Rattus norvegicus Fam20a (FAM20A, golgi associated secretory pathway pseudokinase) [I7LRF5]

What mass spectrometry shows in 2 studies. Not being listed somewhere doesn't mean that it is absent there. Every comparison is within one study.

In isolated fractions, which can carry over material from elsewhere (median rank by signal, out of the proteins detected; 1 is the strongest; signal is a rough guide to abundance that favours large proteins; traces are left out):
L6 myoblasts, membranes; #1400 of 6200 (1 study)

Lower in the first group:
7-day myotubes vs undifferentiated myoblasts [membrane-enriched fraction of rat L6 myoblast cell line differentiated into myotubes]: 1.6-fold (n=3)

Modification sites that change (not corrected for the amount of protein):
S534 phosphorylation (I7LRF5): hyperosmotic stress vs untreated [differentiated rat L6 myotubes]: 2-fold higher (n=3)